## Arabidopsis thaliana CPK7, Calcium-dependent protein kinase 7 [Q38873]

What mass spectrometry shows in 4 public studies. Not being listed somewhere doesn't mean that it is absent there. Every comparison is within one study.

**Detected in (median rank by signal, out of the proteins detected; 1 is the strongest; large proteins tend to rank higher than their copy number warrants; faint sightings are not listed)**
- leaf epidermis (Arabidopsis thaliana with Fusarium graminearum) [rank 2300 of 3600 (1 study)]
- seedling [rank 3400 of 5800 (1 study)]
- root [rank 4300 of 7800 (2 studies, 3900 to 4700)]